== Pleiotropic regulator 1 (PLRG1), Gallus gallus [A0A1L1RM96] ==

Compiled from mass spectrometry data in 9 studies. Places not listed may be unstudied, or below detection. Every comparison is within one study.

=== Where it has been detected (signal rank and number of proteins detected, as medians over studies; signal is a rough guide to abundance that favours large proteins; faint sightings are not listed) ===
* bursa of Fabricius (Gallus gallus with Reticuloendotheliosis virus) [rank 1200 of 5600 (1 study)]
* midbrain [rank 1300 of 5800 (1 study)]
* DT40 cells [rank 1300 of 5100 (2 studies, 1100 to 1500)]
* chondrogenic micromass culture [rank 1400 of 5900 (1 study)]
* embryonic fibroblasts [rank 1500 of 2300 (1 study)]
* brain [rank 2900 of 6300 (1 study)]
* liver [rank 2900 of 5300 (1 study)]

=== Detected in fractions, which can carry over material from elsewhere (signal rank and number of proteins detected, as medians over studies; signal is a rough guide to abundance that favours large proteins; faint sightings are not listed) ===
* DT40 cells, chromatin [rank 360 of 4200 (1 study)]

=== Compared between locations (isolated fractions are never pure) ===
* migrasomes (collagen) vs cell body, in Gallus gallus embryo cells: 2.6x lower (n=3)
* migrasomes (trypsin) vs cell body, in Gallus gallus embryo cells: 2.7x lower (n=2)